**Ubiquitin fusion degradation protein 1 (UFD1), Saccharomyces cerevisiae**

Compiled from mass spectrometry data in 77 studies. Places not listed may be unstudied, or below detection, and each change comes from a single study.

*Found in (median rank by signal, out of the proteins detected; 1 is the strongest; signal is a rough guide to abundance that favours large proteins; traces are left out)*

- cultured cells	no. 1200 of 3300 (70 studies, middle half 1000 to 1500)
- meiotic cells	no. 1200 of 2600 (1 study)
- colonies	no. 1400 of 2500 (1 study)

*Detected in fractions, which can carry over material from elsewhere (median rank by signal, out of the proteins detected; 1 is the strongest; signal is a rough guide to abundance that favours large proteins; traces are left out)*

- cultured cells, mitochondria	no. 1000 of 4100 (1 study)

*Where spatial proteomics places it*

- nucleus	yeast cells

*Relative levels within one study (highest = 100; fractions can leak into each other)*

- fractions of cultured cells: ER membranes, Rtn1 immunoisolation 100, whole 91, crude membranes 61, carbonate-washed membranes 42

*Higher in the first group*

- tunicamycin (4 h) vs untreated — wild-type Saccharomyces cerevisiae cells grown in SCD medium — 2.2-fold (n=4)
- tunicamycin (4 h) vs untreated, in rpn4 deletion cells — wild-type Saccharomyces cerevisiae cells grown in SCD medium — 1.9-fold (n=4)
- 42 °C for 30 min then recovery at 25 °C vs 25 °C — soluble fraction of Saccharomyces cerevisiae cultures — 2.1-fold (n=3)
- NatB catalytic subunit (naa20) knockout vs wild type, both in synthetic complete medium at 30 °C — BY4741 yeast cells — 1.7-fold (n=4)
- heat stress 37 °C for 30 min vs 25 °C, both with bortezomib — Saccharomyces cerevisiae cells in culture, treated with bortezomib — 1.9-fold (n=3)
- 10 h vs 0 h in sporulation medium — diploid SK1 budding yeast cells — 2.1-fold (n=3)
- desiccated and rehydrated soluble fraction vs total lysate — clarified lysate of Saccharomyces cerevisiae BY4742 cells from log-phase culture — 1.5-fold (n=3)
- 8 mM DTT (2 h) vs untreated — whole-cell homogenate of Saccharomyces cerevisiae (strain SSY122) cells grown in SCD medium — 2.5-fold (n=3)
- 2 ug/ml tunicamycin (3 h) vs untreated — whole-cell homogenate of Saccharomyces cerevisiae (strain SSY122) cells grown in SCD medium — 2.4-fold (n=3)
- prior heat shock vs no heat shock, 20 h glucose starvation — haploid Saccharomyces cerevisiae cells grown in SCD medium — 1.7-fold (n=4)
- prior heat shock vs no heat shock, 1 h glucose starvation with antimycin A — haploid Saccharomyces cerevisiae cells grown in SCD medium — 1.6-fold (n=4)
- 37 °C vs 23 °C in wild type — mitochondria isolated from Saccharomyces cerevisiae YPH499 cells — 1.7-fold (n=4)

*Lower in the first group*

- rpn4 deletion vs wild type, both untreated — wild-type Saccharomyces cerevisiae cells grown in SCD medium — 1.7-fold (n=4)
- oleate vs glucose as carbon source — whole cells of Saccharomyces cerevisiae strain BY4741 — 2-fold (n=4)

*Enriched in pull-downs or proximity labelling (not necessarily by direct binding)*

- HA-PUB1 WT pull-down vs background control pull-down — anti-HA pull-downs from Saccharomyces cerevisiae cell lysates — 4.6-fold (n=5)
- HA-PUB1 mutant N pull-down vs background control pull-down — anti-HA pull-downs from Saccharomyces cerevisiae cell lysates — 2.5-fold (n=5)
- Cdc48-FLAG pull-down vs untagged control, at 48 h of growth — anti-FLAG pull-downs from Saccharomyces cerevisiae cells — quantified only in Cdc48 48 h (n=4)

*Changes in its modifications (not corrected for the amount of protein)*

- S354 phosphorylation (P53044): 8 days of starvation vs exponential growth, both untreated — Saccharomyces cerevisiae cells grown in SD medium — 2.1-fold lower (n=3)
- S354 phosphorylation (P53044): starvation vs exponential growth — Saccharomyces cerevisiae BY4741 cells — 4.1-fold lower (n=2)